Title: Pumilio homolog 1 (PUM1) in Homo sapiens [Q14671] (entries 1 to 251 of 755)

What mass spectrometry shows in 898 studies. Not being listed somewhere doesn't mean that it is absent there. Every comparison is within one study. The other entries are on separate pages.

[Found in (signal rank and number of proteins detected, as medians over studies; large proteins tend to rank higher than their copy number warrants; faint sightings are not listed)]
  embryoid bodies — #560 of 7200 (1 study)
  LM2 cells — #570 of 7400 (1 study)
  K029A cells — #560 of 6600 (1 study)
  MEL202 R625G-DEG cells — #810 of 7900 (1 study)
  fibroblasts (Homo sapiens with Human betaherpesvirus 5) — #810 of 6900 (1 study)
  cancer cell lines — #950 of 7300 (1 study)
  Merkel cell carcinoma xenograft tumor (Homo sapiens with Mus musculus) — #1200 of 11000 (1 study)
  TIG-3 cells — #930 of 6700 (1 study)
  osteosarcoma cells — #990 of 7100 (1 study)
  giant cell tumor of bone cells — #1000 of 7000 (1 study)
  KBM-7 cells — #1000 of 7500 (1 study)
  iPSC-derived midbrain progenitor cells — #1000 of 6700 (1 study)
  D283 Med cells — #1200 of 9600 (1 study)
  fibroblasts (Homo sapiens with Murine respirovirus) — #1100 of 7300 (1 study)
  MD55A3 cells — #1100 of 7700 (1 study)
  OCI-Ly1 cells — #1200 of 7900 (1 study)
  fibroblasts — #1100 of 6800 (5 studies, 110 to 2100)
  foreskin fibroblasts — #1100 of 7200 (1 study)
  stem cell-derived cerebral organoids — #1000 of 5600 (1 study)
  bone marrow mesenchymal stem cells — #1200 of 7100 (1 study)
  kidney tubular epithelial cells — #1300 of 9200 (1 study)
  renal proximal tubular epithelial cells (Homo sapiens with BK polyomavirus) — #1200 of 7500 (1 study)
  H9 embryonic stem cells — #980 of 4600 (1 study)
  T-ALL cells — #1300 of 7500 (1 study)
  soleus muscle — #1200 of 5800 (1 study)
  renal proximal tubular epithelial cells — #1300 of 7500 (1 study)
  hESC-derived organoids — #1300 of 7200 (1 study)
  HFFF-TERT fibroblasts (Homo sapiens with Human betaherpesvirus 5) — #1300 of 7000 (2 studies, 1100 to 1600)
  induced pluripotent stem cells — #1400 of 7300 (18 studies, middle half 1300 to 1700)
  1321N1 cells — #1700 of 11000 (1 study)
  SEM cells — #1500 of 8100 (1 study)
  BE(2)-C cells — #1400 of 7400 (1 study)
  NT2 cells — #1300 of 6100 (2 studies, 720 to 1900)
  HFFF2 cells (Homo sapiens with Human betaherpesvirus 5) — #1400 of 6800 (1 study)
  HCT-15 cells — #1300 of 5900 (2 studies, 1000 to 1600)
  urothelial cells — #1500 of 7500 (1 study)
  JJN-3 cells — #1600 of 8400 (1 study)
  embryonic stem cells — #1500 of 7100 (6 studies, 960 to 3600)
  HCCLM3 cells — #1300 of 5800 (1 study)
  A549 cells (Homo sapiens with Severe acute respiratory syndrome coronavirus 2) — #1400 of 6000 (2 studies, 1100 to 1700)
  iPSC-derived neural cells — #1600 of 8300 (1 study)
  meibomian gland carcinoma cells — #1100 of 3800 (1 study)
  KM12 cells — #1300 of 5500 (2 studies, 940 to 1700)
  colorectal tumor — #1600 of 8000 (2 studies, 1500 to 1700)
  LS1034 cells — #1600 of 7900 (1 study)
  trophectoderm-like cells — #1700 of 8600 (1 study)
  iPSC-derived microglia — #1500 of 6700 (2 studies, 270 to 2700)
  NCI-H929 cells — #1700 of 8500 (1 study)
  MOLT-4 cells — #1400 of 5600 (2 studies, 1200 to 1600)
  urothelial cells (Homo sapiens with BK polyomavirus) — #1600 of 7500 (1 study)
  H441 cells — #1600 of 7700 (2 studies, 1500 to 1700)
  SK-N-BE(2) cells (Homo sapiens with Human alphaherpesvirus 3) — #1400 of 5600 (1 study)
  SCC13 cells — #1200 of 4400 (1 study)
  SK-MEL-28 cells — #2000 of 11000 (1 study)
  Ewing sarcoma cells — #1600 of 7300 (1 study)
  SK-N-BE(2) cells — #1500 of 6600 (2 studies, 1400 to 1700)
  fibroblasts (Homo sapiens with human cytomegalovirus) — #1500 of 6600 (1 study)
  GP2d cells — #1500 of 6200 (1 study)
  osteoblasts — #1600 of 7100 (1 study)
  H460 cells — #1600 of 6500 (1 study)
  HFFF-TERT fibroblasts — #1600 of 6900 (2 studies, 1100 to 2100)
  NCI-H1568 cells — #1600 of 7200 (1 study)
  LS180 cells — #2000 of 11000 (1 study)
  iPSC-derived neuronal cells — #1700 of 7600 (1 study)
  HFFF-TERT fibroblasts (Homo sapiens with Vaccinia virus) — #1600 of 6900 (2 studies, 1100 to 2200)
  NT2-D1 cells — #1400 of 4800 (1 study)
  lymphoma cell lines — #1900 of 9100 (1 study)
  T-REx-293 cells — #1700 of 7100 (2 studies, 1500 to 1900)
  UT-7 cells — #1500 of 5900 (1 study)
  HEK293T cells — #1500 of 5400 (43 studies, middle half 1200 to 1800)
  KM12L4a cells — #1500 of 5600 (1 study)
  Flp-In 293 cells — #1800 of 7700 (1 study)
  LNCaP AI cells — #1700 of 6700 (1 study)
  VL-17A cells — #1600 of 6100 (1 study)
  WM239A cells — #1700 of 7200 (1 study)
  pancreatic neuroendocrine neoplasm — #1700 of 7000 (1 study)
  naive pluripotent stem cells — #1400 of 4300 (1 study)
  BT-20 cells — #1900 of 8100 (1 study)
  hTERT RPE-1 cells — #1800 of 7100 (3 studies, 1800 to 2600)
  HEL cells — #1600 of 5500 (1 study)
  tumor — #1700 of 6200 (1 study)
  BJ-5ta cells — #1700 of 6400 (1 study)
  SKOV3-IP1 cells — #1700 of 6300 (1 study)
  Mast97 cells — #2000 of 8700 (1 study)
  HEK293 cells — #1600 of 6000 (44 studies, middle half 1500 to 2000)
  OE33 cells — #1600 of 5500 (1 study)
  MAST109 cells — #2000 of 8700 (1 study)
  neurons — #1600 of 5800 (1 study)
  SNU-423 cells — #1800 of 6600 (1 study)
  MM6 cells — #1700 of 5900 (1 study)
  dermal microvascular endothelial cells — #1800 of 6700 (2 studies, 1600 to 2000)
  451Lu cells — #1400 of 4000 (1 study)
  lentoid bodies — #2000 of 8700 (1 study)
  HCT116 cells — #1700 of 5700 (29 studies, middle half 1400 to 1900)
  A-498 cells — #1900 of 7400 (1 study)
  neural stem cell spheroids — #1100 of 2600 (1 study)
  OECM-1 cells — #1800 of 6700 (1 study)
  SW620 cells — #1800 of 6700 (4 studies, 1500 to 2700)
  skin tumor — #1800 of 6500 (1 study)
  iPSC-derived cardiac cells — #1800 of 6800 (1 study)
  GAMG cells — #1900 of 7000 (2 studies, 1800 to 1900)
  MDA-MB-231-LM2 cells — #1700 of 5600 (1 study)
  K562 cells — #1700 of 5900 (21 studies, middle half 1500 to 2900)
  OVCAR-8 cells — #1800 of 6300 (2 studies, 1300 to 2300)
  induced neurons — #1800 of 6700 (4 studies, 1800 to 2100)
  double-positive cells — #1700 of 5800 (1 study)
  Hep3B2.1-7 cells — #1800 of 6600 (1 study)
  SH-SY5Y cells — #2000 of 7500 (13 studies, middle half 1800 to 2300)
  LP-1 cells — #2100 of 8100 (1 study)
  HBEC3-KT cells — #1600 of 4600 (1 study)
  OV231 cells — #1900 of 7200 (1 study)
  neural progenitor cells — #2000 of 7300 (3 studies, 1900 to 2300)
  HL-60 cells — #1700 of 5700 (3 studies, 1500 to 2200)
  SUM159PT cells — #1700 of 5600 (5 studies, 1000 to 2400)
  Mono-Mac-6 cells — #1800 of 6000 (1 study)
  RS4;11 cells — #1800 of 5800 (1 study)
  KM12C cells — #1900 of 6800 (1 study)
  neuroblastoma cells — #1200 of 2700 (2 studies, 960 to 1500)
  medulloblastoma — #2100 of 7700 (2 studies, 1900 to 2200)
  HPAF-II cells — #1600 of 4900 (1 study)
  A2780 cells — #2000 of 7300 (3 studies, 1600 to 2500)
  A549-hACE2 cells — #1900 of 6700 (1 study)
  RKO cells — #1700 of 5200 (9 studies, middle half 1600 to 1700)
  HFFF2 cells — #1900 of 6700 (1 study)
  JeKo-1 cells — #1700 of 5500 (1 study)
  Ewing sarcoma xenograft tumors (Homo sapiens with Mus musculus) — #1800 of 5600 (1 study)
  iPSC-derived neurons — #1900 of 6800 (6 studies, 1700 to 3000)
  SNU-C5 cells (Homo sapiens with Escherichia coli) — #2300 of 9100 (1 study)
  cerebral organoids — #1800 of 5700 (8 studies, middle half 1600 to 2100)
  mesenchymal stem cells — #2000 of 6900 (2 studies, 1600 to 2300)
  LM3 cells — #1700 of 5300 (1 study)
  ovarian clear cell carcinoma cells — #1900 of 6100 (1 study)
  OV81.2 cells — #2000 of 7200 (1 study)
  pleura — #1800 of 5500 (1 study)
  iPSC-derived dopaminergic neurons — #2300 of 8800 (1 study)
  A549-hACE2 cells (Homo sapiens with Severe acute respiratory syndrome coronavirus 2) — #2000 of 6700 (1 study)
  BT-549 cells — #1900 of 5900 (4 studies, 580 to 2800)
  luminal progenitor cells — #1900 of 5800 (1 study)
  cultured cancer cells — #2200 of 8300 (1 study)
  CD8+ CAR-T cells — #1900 of 6400 (1 study)
  NLF cells — #1500 of 3600 (1 study)
  head and neck squamous cell carcinoma tumor — #2300 of 9200 (1 study)
  medulloblastoma tumor — #2200 of 8300 (1 study)
  Huh7 cells (Homo sapiens with SARS coronavirus) — #2000 of 6500 (1 study)
  cortical organoids — #1700 of 4900 (3 studies, 1000 to 3000)
  HT-29 cells — #2100 of 7100 (6 studies, 710 to 3100)
  HUVEC-CS cells — #1900 of 5900 (1 study)
  melanoma cells — #2100 of 7400 (1 study)
  MIA PaCa-2 cells — #1800 of 5200 (6 studies, 1400 to 2700)
  HPNE cells — #1700 of 4900 (1 study)
  Patu-T cells — #1300 of 2800 (1 study)
  UM-UC-3 cells — #1800 of 5200 (1 study)
  iPSC-derived astrocytes (Homo sapiens with JC polyomavirus) — #2200 of 7600 (1 study)
  143B cells — #1700 of 4500 (1 study)
  RPTEC/TERT1 cells — #1600 of 4000 (1 study)
  pluripotent stem cells — #1900 of 5600 (1 study)
  A549-ACE2 cells — #1900 of 5700 (3 studies, 1500 to 3200)
  LX-2 cells — #2100 of 7300 (2 studies, 1600 to 2700)
  NCI-H1650 cells — #1500 of 3300 (1 study)
  SW1990 cells — #2100 of 7000 (1 study)
  VCaP cells — #2100 of 7100 (1 study)
  intrahepatic cholangiocarcinoma cell lines — #1300 of 2700 (1 study)
  ChiPS4 cells — #1600 of 3900 (1 study)
  colon organoids — #1900 of 5400 (2 studies, 1600 to 2100)
  KG-1 cells — #2000 of 6000 (1 study)
  NBL-S cells — #1600 of 3900 (1 study)
  HAP1 cells — #2100 of 7100 (10 studies, middle half 1900 to 2500)
  SNU-C5 cells — #2300 of 8000 (1 study)
  dermal lymphatic endothelial cells — #1700 of 4600 (1 study)
  Jurkat cells — #2000 of 6500 (13 studies, middle half 1600 to 2400)
  KCNR cells — #2400 of 8700 (1 study)
  1BR3-hTERT cells — #2200 of 7400 (1 study)
  SW480 cells — #2100 of 6700 (8 studies, middle half 1700 to 2500)
  OPM-2 cells — #2300 of 8100 (1 study)
  HaCaT cells — #2200 of 7100 (4 studies, 1800 to 3300)
  H1299 cells — #2200 of 7500 (2 studies, 2000 to 2500)
  Capan-2 cells — #1800 of 4900 (1 study)
  RERF-LC-KJ cells — #1500 of 3300 (1 study)
  ARPE-19 cells — #2100 of 6600 (2 studies, 1400 to 2800)
  EOL-1 cells — #2000 of 5900 (1 study)
  iPSC-derived myoblasts — #2000 of 5700 (1 study)
  SU.86.86 cells — #2300 of 7900 (1 study)
  HD-MB03 cells — #1700 of 4300 (2 studies, 1600 to 1800)
  KM12SM cells — #2100 of 6700 (1 study)
  Huh7 cells — #2200 of 7500 (8 studies, middle half 1900 to 2700)
  SK-BR-3 cells — #2000 of 5700 (2 studies, 1800 to 2100)
  dentate gyrus — #1800 of 4900 (1 study)
  DLD-1 cells — #1700 of 4200 (8 studies, middle half 1500 to 2100)
  293T cells — #1900 of 5400 (2 studies, 1400 to 2500)
  QBI-293 cells — #2200 of 7000 (1 study)
  gastric cancer cell lines — #2300 of 7500 (1 study)
  LS174T cells — #1800 of 4700 (2 studies, 1700 to 1900)
  BeWo b30 cells — #1700 of 4000 (1 study)
  bladder cancer cell lines — #1800 of 4900 (1 study)
  proximal tubular epithelial cells — #2100 of 6400 (1 study)
  U1 cells (Homo sapiens with Human immunodeficiency virus 1) — #2100 of 6400 (1 study)
  iPS cells — #1500 of 3400 (5 studies, 1100 to 2700)
  skin fibroblasts — #1800 of 4400 (5 studies, 97 to 3100)
  retinal pigment epithelium — #2300 of 7100 (1 study)
  Huh7 cells (Homo sapiens with MERS coronavirus) — #2200 of 6900 (1 study)
  HEL92.1.7 cells — #2000 of 5800 (1 study)
  RD cells — #2400 of 7700 (2 studies, 2000 to 2700)
  A549-ACE2 cells (Homo sapiens with Severe acute respiratory syndrome coronavirus 2) — #2000 of 5700 (3 studies, 1500 to 3400)
  OVCAR-3 cells — #2300 of 7300 (3 studies, 1100 to 3100)
  NCH82 cells — #1400 of 2600 (1 study)
  GSC456 glioblastoma stem cells — #2300 of 7000 (1 study)
  iPSC-derived cardiomyocyte differentiation culture — #1800 of 4400 (1 study)
  MO3.13 cells — #1500 of 3200 (1 study)
  trophoblast stem cells — #2000 of 5200 (2 studies, 1800 to 2100)
  SNU-387 cells — #2200 of 6300 (2 studies, 1500 to 2800)
  tumor pericytes — #2000 of 5600 (1 study)
  MCF10A cells — #2200 of 6300 (7 studies, 1500 to 3500)
  NCI-H660 cells — #2700 of 9500 (1 study)
  PC-3 cells — #2100 of 5800 (10 studies, middle half 1400 to 2400)
  RC-K8 cells — #2400 of 7800 (1 study)
  NB4 cells — #2100 of 6000 (1 study)
  bone marrow plasma cells — #2100 of 5900 (1 study)
  MDA-MB-468 cells — #2200 of 6200 (4 studies, 2000 to 2900)
  U-87 MG cells — #2400 of 7900 (2 studies, 2100 to 2800)
  iPSC-derived cortical neurons — #2000 of 5500 (2 studies, 1600 to 2400)
  SW48 cells — #1600 of 3400 (1 study)
  KYSE-270 cells — #2500 of 8300 (1 study)
  prefrontal cortex — #2600 of 8500 (1 study)
  bronchial epithelial cells (Homo sapiens with Severe acute respiratory syndrome coronavirus 2) — #2000 of 5400 (1 study)
  293T cells (Homo sapiens with Severe acute respiratory syndrome coronavirus 2) — #2400 of 7600 (1 study)
  hematopoietic stem cells — #1600 of 3500 (1 study)
  JHOC-5 cells — #2300 of 6900 (2 studies)
  CD34+ hematopoietic stem/progenitor cells — #2300 of 7000 (1 study)
  iPSC-derived retinal pigment epithelium — #2400 of 7600 (1 study)
  AC16 cells (Homo sapiens with Severe acute respiratory syndrome coronavirus 2) — #1900 of 4400 (1 study)
  A673 cells — #2200 of 5900 (2 studies, 1600 to 2700)
  EA.hy926 cells — #2500 of 7900 (2 studies, 2200 to 2800)
  SK-OV-3 cells — #1900 of 4400 (4 studies, 1700 to 2500)
  A375 cells — #2200 of 5900 (12 studies, middle half 1700 to 2700)
  MDA-MB-231 cells — #2000 of 5000 (28 studies, middle half 1700 to 2200)
  U251 cells — #2100 of 5400 (3 studies, 2000 to 2300)
  pelvis bone marrow — #2100 of 5500 (1 study)
  liver sinusoidal endothelial cells — #2300 of 6800 (1 study)
  PLB-985 cells — #2200 of 5900 (1 study)
  EGI-1 cells — #2200 of 5800 (1 study)
  HEK293 Flp-In cells — #2600 of 8400 (1 study)
  PL-21 cells — #2200 of 5700 (1 study)
  CHP-212 cells — #1200 of 1900 (1 study)
  LPS141 cells — #2600 of 8200 (1 study)
  THP-1 cells (Homo sapiens with Semliki Forest virus) — #2000 of 4900 (1 study)
  brainstem organoids — #1600 of 3000 (1 study)
  A431 cells — #2600 of 8000 (2 studies, 2000 to 3100)
  A549 cells — #2300 of 6500 (21 studies, middle half 1700 to 2900)
  SD-1 cells — #2200 of 5700 (1 study)
  iPSC-derived endothelial cells — #2400 of 6700 (1 study)
  MCF7 and T47D cells — #2500 of 7400 (1 study)